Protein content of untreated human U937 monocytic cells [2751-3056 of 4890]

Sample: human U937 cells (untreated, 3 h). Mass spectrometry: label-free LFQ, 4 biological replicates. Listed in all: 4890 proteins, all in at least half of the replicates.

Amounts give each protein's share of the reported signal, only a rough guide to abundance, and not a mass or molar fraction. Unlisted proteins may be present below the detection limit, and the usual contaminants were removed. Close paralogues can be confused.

NDUFV1 (NADH dehydrogenase [ubiquinone] flavoprotein 1, mitochondrial) [P49821]: 27 ppm; CHMP7 (Charged multivesicular body protein 7) [Q8WUX9]: 27 ppm; AMPD2 (AMP deaminase 2) [Q01433]: 27 ppm; ANKFY1 (Rabankyrin-5) [Q9P2R3]: 27 ppm; KAT7 (Histone acetyltransferase KAT7) [O95251]: 27 ppm; CD99L2 (CD99 antigen-like protein 2) [Q8TCZ2]: 27 ppm; RPRD1A (Regulation of nuclear pre-mRNA domain-containing protein 1A) [Q96P16]: 27 ppm; HSD17B11 (Estradiol 17-beta-dehydrogenase 11) [Q8NBQ5]: 27 ppm; NECAP2 (Adaptin ear-binding coat-associated protein 2) [Q9NVZ3]: 27 ppm; IRS2 (Insulin receptor substrate 2) [Q9Y4H2]: 27 ppm; RAD18 (E3 ubiquitin-protein ligase RAD18) [Q9NS91]: 27 ppm; WTAP (Pre-mRNA-splicing regulator WTAP) [Q15007]: 27 ppm; GMPR2 (GMP reductase 2) [Q9P2T1]: 27 ppm; NAGK (N-acetyl-D-glucosamine kinase) [Q9UJ70]: 27 ppm; PIGK (GPI-anchor transamidase) [Q92643]: 27 ppm; PTRH2 (Peptidyl-tRNA hydrolase 2, mitochondrial) [Q9Y3E5]: 27 ppm; NELFE (Negative elongation factor E) [P18615]: 27 ppm; CREBBP (CREB-binding protein) [Q92793]: 27 ppm; SUGP1 (SURP and G-patch domain-containing protein 1) [Q8IWZ8]: 27 ppm; PRMT3 (Protein arginine N-methyltransferase 3) [O60678]: 27 ppm; SETD2 (Histone-lysine N-methyltransferase SETD2) [Q9BYW2]: 27 ppm; CDK2 (Cyclin-dependent kinase 2) [P24941]: 27 ppm; WDR4 (tRNA (guanine-N(7)-)-methyltransferase non-catalytic subunit WDR4) [P57081]: 27 ppm; CCDC93 (Coiled-coil domain-containing protein 93) [Q567U6]: 27 ppm; TXNRD2 (Thioredoxin reductase 2, mitochondrial) [Q9NNW7]: 27 ppm; AP2A2 (AP-2 complex subunit alpha-2) [O94973]: 27 ppm; QTRT1 (Queuine tRNA-ribosyltransferase catalytic subunit 1) [Q9BXR0]: 27 ppm; BRD2 (Bromodomain-containing protein 2) [P25440]: 27 ppm.
FNDC3B (Fibronectin type III domain-containing protein 3B) [Q53EP0]: 27 ppm; DIMT1 (Dimethyladenosine transferase) [Q9UNQ2]: 27 ppm; SHOC2 (Leucine-rich repeat protein SHOC-2) [Q9UQ13]: 27 ppm; FTO (Alpha-ketoglutarate-dependent dioxygenase FTO) [Q9C0B1]: 27 ppm; TES (Testin) [Q9UGI8]: 27 ppm; SLC25A22 (Mitochondrial glutamate carrier 1) [Q9H936]: 27 ppm; PGP (Glycerol-3-phosphate phosphatase) [A6NDG6]: 27 ppm; MTPAP (Poly(A) RNA polymerase, mitochondrial) [Q9NVV4]: 27 ppm; SUPV3L1 (ATP-dependent RNA helicase SUPV3L1, mitochondrial) [Q8IYB8]: 27 ppm; RUSF1 (RUS family member 1) [Q96GQ5]: 27 ppm; ZNF622 (Cytoplasmic 60S subunit biogenesis factor ZNF622) [Q969S3]: 27 ppm; DNAJB12 (DnaJ homolog subfamily B member 12) [Q9NXW2]: 27 ppm; PNPO (Pyridoxine-5'-phosphate oxidase) [Q9NVS9]: 26 ppm; GLYR1 (Cytokine-like nuclear factor N-PAC) [Q49A26]: 26 ppm; ARID2 (AT-rich interactive domain-containing protein 2) [Q68CP9]: 26 ppm; GTF3C5 (General transcription factor 3C polypeptide 5) [Q9Y5Q8]: 26 ppm; PRC1 (Protein regulator of cytokinesis 1) [O43663]: 26 ppm; MRPL44 (Large ribosomal subunit protein mL44) [Q9H9J2]: 26 ppm; MRPL30 (Large ribosomal subunit protein uL30m) [Q8TCC3]: 26 ppm; ACADSB (Short/branched chain specific acyl-CoA dehydrogenase, mitochondrial) [P45954]: 26 ppm; POLE4 (DNA polymerase epsilon subunit 4) [Q9NR33]: 26 ppm; LRCH1 (Leucine-rich repeat and calponin homology domain-containing protein 1) [Q9Y2L9]: 26 ppm; CDK5 (Cyclin-dependent kinase 5) [Q00535]: 26 ppm; NHP2 (H/ACA ribonucleoprotein complex subunit 2) [Q9NX24]: 26 ppm; HACL1 (2-hydroxyacyl-CoA lyase 1) [Q9UJ83]: 26 ppm; MRPL1 (Large ribosomal subunit protein uL1m) [Q9BYD6]: 26 ppm; METTL13 (eEF1A lysine and N-terminal methyltransferase) [Q8N6R0]: 26 ppm; MRPS27 (Small ribosomal subunit protein mS27) [Q92552]: 26 ppm.
PTBP3 (Polypyrimidine tract-binding protein 3) [O95758]: 26 ppm; PTER (N-acetyltaurine hydrolase) [Q96BW5]: 26 ppm; SMPD4 (Sphingomyelin phosphodiesterase 4) [Q9NXE4]: 26 ppm; CTDP1 (RNA polymerase II subunit A C-terminal domain phosphatase) [Q9Y5B0]: 26 ppm; PRKAA1 (5'-AMP-activated protein kinase catalytic subunit alpha-1) [Q13131]: 26 ppm; TFB2M (Dimethyladenosine transferase 2, mitochondrial) [Q9H5Q4]: 26 ppm; RREB1 (Ras-responsive element-binding protein 1) [Q92766]: 26 ppm; RFK (Riboflavin kinase) [Q969G6]: 26 ppm; TRAF3IP3 (TRAF3-interacting JNK-activating modulator) [Q9Y228]: 26 ppm; PRPF38A (Pre-mRNA-splicing factor 38A) [Q8NAV1]: 26 ppm; TBC1D10B (TBC1 domain family member 10B) [Q4KMP7]: 26 ppm; CNOT3 (CCR4-NOT transcription complex subunit 3) [O75175]: 26 ppm; MTA1 (Metastasis-associated protein MTA1) [Q13330]: 26 ppm; COA6 (Cytochrome c oxidase assembly factor 6 homolog) [Q5JTJ3]: 26 ppm; PEX11B (Peroxisomal membrane protein 11B) [O96011]: 26 ppm; ZHX2 (Zinc fingers and homeoboxes protein 2) [Q9Y6X8]: 26 ppm; NFKBIB (NF-kappa-B inhibitor beta) [Q15653]: 26 ppm; CSTF1 (Cleavage stimulation factor subunit 1) [Q05048]: 26 ppm; MAP4K4 (Mitogen-activated protein kinase kinase kinase kinase 4) [O95819]: 26 ppm; SLC43A3 (Equilibrative nucleobase transporter 1) [Q8NBI5]: 26 ppm; GIT1 (ARF GTPase-activating protein GIT1) [Q9Y2X7]: 26 ppm; GNAS (Guanine nucleotide-binding protein G(s) subunit alpha isoforms XLas) [Q5JWF2]: 26 ppm; PPP2R1B (Serine/threonine-protein phosphatase 2A 65 kDa regulatory subunit A beta isoform) [P30154]: 26 ppm; MIX23 (Protein MIX23) [Q4VC31]: 26 ppm; SLC38A10 (Solute carrier family 38 member 10) [Q9HBR0]: 26 ppm; EXOSC8 (Exosome complex component RRP43) [Q96B26]: 26 ppm; GABPB1 (GA-binding protein subunit beta-1) [Q06547]: 26 ppm; ZMYM4 (Zinc finger MYM-type protein 4) [Q5VZL5]: 26 ppm.
H3BN98 (40S ribosomal protein S15a): 26 ppm; EHMT1 (Histone-lysine N-methyltransferase EHMT1) [Q9H9B1]: 26 ppm; PTCD3 (Small ribosomal subunit protein mS39) [Q96EY7]: 26 ppm; SNX17 (Sorting nexin-17) [Q15036]: 26 ppm; GTPBP1 (GTP-binding protein 1) [O00178]: 25 ppm; H6PD (GDH/6PGL endoplasmic bifunctional protein) [O95479]: 25 ppm; DPM3 (Dolichol-phosphate mannosyltransferase subunit 3) [Q9P2X0]: 25 ppm; STXBP3 (Syntaxin-binding protein 3) [O00186]: 25 ppm; CTBP2 (C-terminal-binding protein 2) [P56545]: 25 ppm; LAMTOR3 (Ragulator complex protein LAMTOR3) [Q9UHA4]: 25 ppm; PHRF1 (PHD and RING finger domain-containing protein 1) [Q9P1Y6]: 25 ppm; CDC34 (Ubiquitin-conjugating enzyme E2 R1) [P49427]: 25 ppm; MIS18BP1 (Mis18-binding protein 1) [Q6P0N0]: 25 ppm; DR1 (Protein Dr1) [Q01658]: 25 ppm; ICAM3 (Intercellular adhesion molecule 3) [P32942]: 25 ppm; TJAP1 (Tight junction-associated protein 1) [Q5JTD0]: 25 ppm; GNPAT (Dihydroxyacetone phosphate acyltransferase) [O15228]: 25 ppm; MAK16 (Protein MAK16 homolog) [Q9BXY0]: 25 ppm; CTDSPL2 (CTD small phosphatase-like protein 2) [Q05D32]: 25 ppm; QRICH1 (Transcriptional regulator QRICH1) [Q2TAL8]: 25 ppm; ATRX (Transcriptional regulator ATRX) [P46100]: 25 ppm; ZNF451 (E3 SUMO-protein ligase ZNF451) [Q9Y4E5]: 25 ppm; MAP2K3 (Dual specificity mitogen-activated protein kinase kinase 3) [P46734]: 25 ppm; ATOX1 (Copper transport protein ATOX1) [O00244]: 25 ppm; NDUFB11 (NADH dehydrogenase [ubiquinone] 1 beta subcomplex subunit 11, mitochondrial) [Q9NX14]: 25 ppm; DCAF1 (DDB1- and CUL4-associated factor 1) [Q9Y4B6]: 25 ppm; MSRA (Mitochondrial peptide methionine sulfoxide reductase) [Q9UJ68]: 25 ppm; RAB21 (Ras-related protein Rab-21) [Q9UL25]: 25 ppm.
SKIC2 (Superkiller complex protein 2) [Q15477]: 25 ppm; DOCK10 (Dedicator of cytokinesis protein 10) [Q96BY6]: 25 ppm; MRPL49 (Large ribosomal subunit protein mL49) [Q13405]: 25 ppm; NIPSNAP1 (Protein NipSnap homolog 1) [Q9BPW8]: 25 ppm; CFAP298 (Cilia- and flagella-associated protein 298) [P57076]: 25 ppm; COA4 (Cytochrome c oxidase assembly factor 4 homolog, mitochondrial) [Q9NYJ1]: 25 ppm; CBX1 (Chromobox protein homolog 1) [P83916]: 25 ppm; ELP2 (Elongator complex protein 2) [Q6IA86]: 25 ppm; BRD8 (Bromodomain-containing protein 8) [Q9H0E9]: 25 ppm; RIOK2 (Serine/threonine-protein kinase RIO2) [Q9BVS4]: 25 ppm; HAUS1 (HAUS augmin-like complex subunit 1) [Q96CS2]: 25 ppm; F11R (Junctional adhesion molecule A) [Q9Y624]: 25 ppm; BDH1 (D-beta-hydroxybutyrate dehydrogenase, mitochondrial) [Q02338]: 25 ppm; MTM1 (Myotubularin) [Q13496]: 25 ppm; INCENP (Inner centromere protein) [Q9NQS7]: 25 ppm; POLR2J/POLR2J2/POLR2J3 (DNA-directed RNA polymerase II subunit RPB11-a) [P52435]: 24 ppm; SRP19 (Signal recognition particle 19 kDa protein) [P09132]: 24 ppm; SYNE1 (Nesprin-1) [Q8NF91]: 24 ppm; PTPRA (Receptor-type tyrosine-protein phosphatase alpha) [P18433]: 24 ppm; WAC (WW domain-containing adapter protein with coiled-coil) [Q9BTA9]: 24 ppm; ABT1 (Activator of basal transcription 1) [Q9ULW3]: 24 ppm; GTF2E1 (General transcription factor IIE subunit 1) [P29083]: 24 ppm; PIK3R4 (Phosphoinositide 3-kinase regulatory subunit 4) [Q99570]: 24 ppm; TCIRG1 (V-type proton ATPase 116 kDa subunit a 3) [Q13488]: 24 ppm; TMEM205 (Transmembrane protein 205) [Q6UW68]: 24 ppm; DIAPH3 (Protein diaphanous homolog 3) [Q9NSV4]: 24 ppm; RRAGA (Ras-related GTP-binding protein A) [Q7L523]: 24 ppm; NKAP (NF-kappa-B-activating protein) [Q8N5F7]: 24 ppm.
APOBEC3B (DNA dC->dU-editing enzyme APOBEC-3B) [Q9UH17]: 24 ppm; FCER1G (High affinity immunoglobulin epsilon receptor subunit gamma) [P30273]: 24 ppm; NUDT4/NUDT11/NUDT10 (Diphosphoinositol polyphosphate phosphohydrolase 2) [Q9NZJ9]: 24 ppm; HIP1 (Huntingtin-interacting protein 1) [O00291]: 24 ppm; FXYD5 (FXYD domain-containing ion transport regulator 5) [Q96DB9]: 24 ppm; GTF3C3 (General transcription factor 3C polypeptide 3) [Q9Y5Q9]: 24 ppm; RBM12B (RNA-binding protein 12B) [Q8IXT5]: 24 ppm; ANKRD44 (Serine/threonine-protein phosphatase 6 regulatory ankyrin repeat subunit B) [Q8N8A2]: 24 ppm; TMEM41A (Transmembrane protein 41A) [Q96HV5]: 24 ppm; NDUFAF1 (Complex I intermediate-associated protein 30, mitochondrial) [Q9Y375]: 24 ppm; PPCS (Phosphopantothenate--cysteine ligase) [Q9HAB8]: 24 ppm; NDUFA9 (NADH dehydrogenase [ubiquinone] 1 alpha subcomplex subunit 9, mitochondrial) [Q16795]: 24 ppm; STK24 (Serine/threonine-protein kinase 24) [Q9Y6E0]: 24 ppm; ECE1 (Endothelin-converting enzyme 1) [P42892]: 24 ppm; RRP36 (Ribosomal RNA processing protein 36 homolog) [Q96EU6]: 24 ppm; CHST14 (Carbohydrate sulfotransferase 14) [Q8NCH0]: 24 ppm; HDDC2 (5'-deoxynucleotidase HDDC2) [Q7Z4H3]: 24 ppm; CEP55 (Centrosomal protein of 55 kDa) [Q53EZ4]: 24 ppm; LYN (Tyrosine-protein kinase Lyn) [P07948]: 24 ppm; URI1 (Unconventional prefoldin RPB5 interactor 1) [O94763]: 24 ppm; GGT1 (Glutathione hydrolase 1 proenzyme) [P19440]: 24 ppm; SPAG7 (Sperm-associated antigen 7) [O75391]: 24 ppm; EIF1AD (Probable RNA-binding protein EIF1AD) [Q8N9N8]: 24 ppm; CASP1 (Caspase-1) [P29466]: 24 ppm; GMDS (GDP-mannose 4,6 dehydratase) [O60547]: 24 ppm; GAS7 (Growth arrest-specific protein 7) [O60861]: 24 ppm; HEXIM1 (Protein HEXIM1) [O94992]: 24 ppm; KNOP1 (Lysine-rich nucleolar protein 1) [Q1ED39]: 24 ppm.
MIS18A (Protein Mis18-alpha) [Q9NYP9]: 24 ppm; SOAT1 (Sterol O-acyltransferase 1) [P35610]: 24 ppm; VPS33B (Vacuolar protein sorting-associated protein 33B) [Q9H267]: 24 ppm; CDK5RAP3 (CDK5 regulatory subunit-associated protein 3) [Q96JB5]: 24 ppm; METTL3 (N(6)-adenosine-methyltransferase catalytic subunit METTL3) [Q86U44]: 24 ppm; OXCT1 (Succinyl-CoA:3-ketoacid coenzyme A transferase 1, mitochondrial) [P55809]: 24 ppm; SMAD4 (Mothers against decapentaplegic homolog 4) [Q13485]: 24 ppm; ADRM1 (Proteasomal ubiquitin receptor ADRM1) [Q16186]: 24 ppm; CD2BP2 (CD2 antigen cytoplasmic tail-binding protein 2) [O95400]: 24 ppm; RPIA (Ribose-5-phosphate isomerase) [P49247]: 24 ppm; RBPJ (Recombining binding protein suppressor of hairless) [Q06330]: 24 ppm; CHAF1B (Chromatin assembly factor 1 subunit B) [Q13112]: 24 ppm; CDC40 (Pre-mRNA-processing factor 17) [O60508]: 24 ppm; RMDN3 (Regulator of microtubule dynamics protein 3) [Q96TC7]: 24 ppm; EIF2D (Eukaryotic translation initiation factor 2D) [P41214]: 24 ppm; ISG15 (Ubiquitin-like protein ISG15) [P05161]: 24 ppm; TRMT61B (tRNA (adenine(58)-N(1))-methyltransferase, mitochondrial) [Q9BVS5]: 23 ppm; COMMD4 (COMM domain-containing protein 4) [Q9H0A8]: 23 ppm; USP11 (Ubiquitin carboxyl-terminal hydrolase 11) [P51784]: 23 ppm; POMP (Proteasome maturation protein) [Q9Y244]: 23 ppm; RAB9A (Ras-related protein Rab-9A) [P51151]: 23 ppm; NDUFV2 (NADH dehydrogenase [ubiquinone] flavoprotein 2, mitochondrial) [P19404]: 23 ppm; GPN1 (GPN-loop GTPase 1) [Q9HCN4]: 23 ppm; PDRG1 (p53 and DNA damage-regulated protein 1) [Q9NUG6]: 23 ppm; SCLY (Selenocysteine lyase) [Q96I15]: 23 ppm; KYAT3 (Kynurenine--oxoglutarate transaminase 3) [Q6YP21]: 23 ppm; CHD1 (Chromodomain-helicase-DNA-binding protein 1) [O14646]: 23 ppm; SYPL1 (Synaptophysin-like protein 1) [Q16563]: 23 ppm.
NELFCD (Negative elongation factor C/D) [Q8IXH7]: 23 ppm; MAN2A1 (Alpha-mannosidase 2) [Q16706]: 23 ppm; VPS26B (Vacuolar protein sorting-associated protein 26B) [Q4G0F5]: 23 ppm; COG2 (Conserved oligomeric Golgi complex subunit 2) [Q14746]: 23 ppm; TUBGCP2 (Gamma-tubulin complex component 2) [Q9BSJ2]: 23 ppm; SUMO3 (Small ubiquitin-related modifier 3) [P55854]: 23 ppm; MRPL39 (Large ribosomal subunit protein mL39) [Q9NYK5]: 23 ppm; UBXN7 (UBX domain-containing protein 7) [O94888]: 23 ppm; OGA (Protein O-GlcNAcase) [O60502]: 23 ppm; SLC35B2 (Adenosine 3'-phospho 5'-phosphosulfate transporter 1) [Q8TB61]: 23 ppm; FLYWCH2 (FLYWCH family member 2) [Q96CP2]: 23 ppm; EXOC4 (Exocyst complex component 4) [Q96A65]: 23 ppm; GNL1 (Guanine nucleotide-binding protein-like 1) [P36915]: 23 ppm; YTHDF1 (YTH domain-containing family protein 1) [Q9BYJ9]: 23 ppm; WDR48 (WD repeat-containing protein 48) [Q8TAF3]: 23 ppm; ZNF428 (Zinc finger protein 428) [Q96B54]: 23 ppm; NRBP1 (Nuclear receptor-binding protein) [Q9UHY1]: 23 ppm; GSDMD (Gasdermin-D) [P57764]: 23 ppm; NEU1 (Sialidase-1) [Q99519]: 23 ppm; RBMS1 (RNA-binding motif, single-stranded-interacting protein 1) [P29558]: 23 ppm; MRPS7 (Small ribosomal subunit protein uS7m) [Q9Y2R9]: 23 ppm; AIF1 (Allograft inflammatory factor 1) [P55008]: 23 ppm; STRN4 (Striatin-4) [Q9NRL3]: 23 ppm; MRPL42 (Large ribosomal subunit protein mL42) [Q9Y6G3]: 23 ppm; KDSR (3-ketodihydrosphingosine reductase) [Q06136]: 23 ppm; CDC27 (Cell division cycle protein 27 homolog) [P30260]: 23 ppm; ARHGAP25 (Rho GTPase-activating protein 25) [P42331]: 23 ppm; VPS11 (Vacuolar protein sorting-associated protein 11 homolog) [Q9H270]: 23 ppm.
DICER1 (Endoribonuclease Dicer) [Q9UPY3]: 23 ppm; PICALM (Phosphatidylinositol-binding clathrin assembly protein) [Q13492]: 23 ppm; CCNB2 (G2/mitotic-specific cyclin-B2) [O95067]: 23 ppm; MRPL4 (Large ribosomal subunit protein uL4m) [Q9BYD3]: 23 ppm; GK/GK3 (Glycerol kinase) [P32189]: 23 ppm; FASTKD2 (FAST kinase domain-containing protein 2, mitochondrial) [Q9NYY8]: 23 ppm; DHX37 (Probable ATP-dependent RNA helicase DHX37) [Q8IY37]: 23 ppm; POGZ (Pogo transposable element with ZNF domain) [Q7Z3K3]: 23 ppm; KEAP1 (Kelch-like ECH-associated protein 1) [Q14145]: 23 ppm; UBE2Q1 (Ubiquitin-conjugating enzyme E2 Q1) [Q7Z7E8]: 23 ppm; KAT8 (Histone acetyltransferase KAT8) [Q9H7Z6]: 23 ppm; GALNT7 (N-acetylgalactosaminyltransferase 7) [Q86SF2]: 23 ppm; TFIP11 (Tuftelin-interacting protein 11) [Q9UBB9]: 23 ppm; COMMD10 (COMM domain-containing protein 10) [Q9Y6G5]: 23 ppm; LAT2 (Linker for activation of T-cells family member 2) [Q9GZY6]: 23 ppm; POLR2I (DNA-directed RNA polymerase II subunit RPB9) [P36954]: 23 ppm; ALDH6A1 (Methylmalonate-semialdehyde/malonate-semialdehyde dehydrogenase [acylating], mitochondrial) [Q02252]: 23 ppm; DHX8 (ATP-dependent RNA helicase DHX8) [Q14562]: 23 ppm; TSPO (Translocator protein) [P30536]: 23 ppm; NUDCD2 (NudC domain-containing protein 2) [Q8WVJ2]: 22 ppm; KIF14 (Kinesin-like protein KIF14) [Q15058]: 22 ppm; TMEM97 (Sigma intracellular receptor 2) [Q5BJF2]: 22 ppm; PLEKHA2 (Pleckstrin homology domain-containing family A member 2) [Q9HB19]: 22 ppm; SEPHS1 (Selenide, water dikinase 1) [P49903]: 22 ppm; CYBB (NADPH oxidase 2) [P04839]: 22 ppm; TOM1 (Target of Myb1 membrane trafficking protein) [O60784]: 22 ppm; ANKMY2 (Ankyrin repeat and MYND domain-containing protein 2) [Q8IV38]: 22 ppm; RABL3 (Rab-like protein 3) [Q5HYI8]: 22 ppm.
ITGA6 (Integrin alpha-6) [P23229]: 22 ppm; CBL (E3 ubiquitin-protein ligase CBL) [P22681]: 22 ppm; MRPS2 (Small ribosomal subunit protein uS2m) [Q9Y399]: 22 ppm; PDLIM2 (PDZ and LIM domain protein 2) [Q96JY6]: 22 ppm; GOLIM4 (Golgi integral membrane protein 4) [O00461]: 22 ppm; USP3 (Ubiquitin carboxyl-terminal hydrolase 3) [Q9Y6I4]: 22 ppm; LSS (Lanosterol synthase) [P48449]: 22 ppm; TRNT1 (CCA tRNA nucleotidyltransferase 1, mitochondrial) [Q96Q11]: 22 ppm; EHMT2 (Histone-lysine N-methyltransferase EHMT2) [Q96KQ7]: 22 ppm; APOBEC3C (DNA dC->dU-editing enzyme APOBEC-3C) [Q9NRW3]: 22 ppm; BRI3BP (BRI3-binding protein) [Q8WY22]: 22 ppm; PLP2 (Proteolipid protein 2) [Q04941]: 22 ppm; SPOUT1 (28S rRNA (uridine-N(3))-methyltransferase) [Q5T280]: 22 ppm; PC (Pyruvate carboxylase, mitochondrial) [P11498]: 22 ppm; NOL9 (Polynucleotide 5'-hydroxyl-kinase NOL9) [Q5SY16]: 22 ppm; DCTD (Deoxycytidylate deaminase) [P32321]: 22 ppm; URB1 (Nucleolar pre-ribosomal-associated protein 1) [O60287]: 22 ppm; BLOC1S5 (Biogenesis of lysosome-related organelles complex 1 subunit 5) [Q8TDH9]: 22 ppm; C19orf53 (Leydig cell tumor 10 kDa protein homolog) [Q9UNZ5]: 22 ppm; TSC22D4 (TSC22 domain family protein 4) [Q9Y3Q8]: 22 ppm; EXOSC4 (Exosome complex component RRP41) [Q9NPD3]: 22 ppm; AVEN (Cell death regulator Aven) [Q9NQS1]: 22 ppm; PPHLN1 (Periphilin-1) [Q8NEY8]: 22 ppm; ELP3 (Elongator complex protein 3) [Q9H9T3]: 22 ppm; ACTR8 (Actin-related protein 8) [Q9H981]: 22 ppm; GNB4 (Guanine nucleotide-binding protein subunit beta-4) [Q9HAV0]: 22 ppm; LARS2 (Leucine--tRNA ligase, mitochondrial) [Q15031]: 22 ppm; INTS5 (Integrator complex subunit 5) [Q6P9B9]: 22 ppm.
ANAPC7 (Anaphase-promoting complex subunit 7) [Q9UJX3]: 22 ppm; MRPL38 (Large ribosomal subunit protein mL38) [Q96DV4]: 22 ppm; NSA2 (Ribosome biogenesis protein NSA2 homolog) [O95478]: 22 ppm; MIPEP (Mitochondrial intermediate peptidase) [Q99797]: 22 ppm; DUSP12 (Dual specificity protein phosphatase 12) [Q9UNI6]: 22 ppm; FNDC3A (Fibronectin type-III domain-containing protein 3A) [Q9Y2H6]: 22 ppm; PPP6C (Serine/threonine-protein phosphatase 6 catalytic subunit) [O00743]: 22 ppm; TRIP4 (Activating signal cointegrator 1) [Q15650]: 22 ppm; ZNF706 (Zinc finger protein 706) [Q9Y5V0]: 22 ppm; IMP3 (U3 small nucleolar ribonucleoprotein protein IMP3) [Q9NV31]: 22 ppm; MEAF6 (Chromatin modification-related protein MEAF6) [Q9HAF1]: 22 ppm; GINS3 (DNA replication complex GINS protein PSF3) [Q9BRX5]: 22 ppm; SAP30BP (SAP30-binding protein) [Q9UHR5]: 22 ppm; SLFN11 (Schlafen family member 11) [Q7Z7L1]: 22 ppm; HSDL2 (Hydroxysteroid dehydrogenase-like protein 2) [Q6YN16]: 22 ppm; PUM2 (Pumilio homolog 2) [Q8TB72]: 22 ppm; KIAA2013 (Uncharacterized protein KIAA2013) [Q8IYS2]: 22 ppm; BCL2L13 (Bcl-2-like protein 13) [Q9BXK5]: 22 ppm; MGLL (Monoglyceride lipase) [Q99685]: 22 ppm; LNPEP (Leucyl-cystinyl aminopeptidase) [Q9UIQ6]: 22 ppm; ELF1 (ETS-related transcription factor Elf-1) [P32519]: 22 ppm; PPP1CB (Serine/threonine-protein phosphatase PP1-beta catalytic subunit) [P62140]: 22 ppm; EDEM3 (ER degradation-enhancing alpha-mannosidase-like protein 3) [Q9BZQ6]: 21 ppm; LARP4 (La-related protein 4) [Q71RC2]: 21 ppm; GALNT1 (Polypeptide N-acetylgalactosaminyltransferase 1) [Q10472]: 21 ppm; SCARB2 (Lysosome membrane protein 2) [Q14108]: 21 ppm.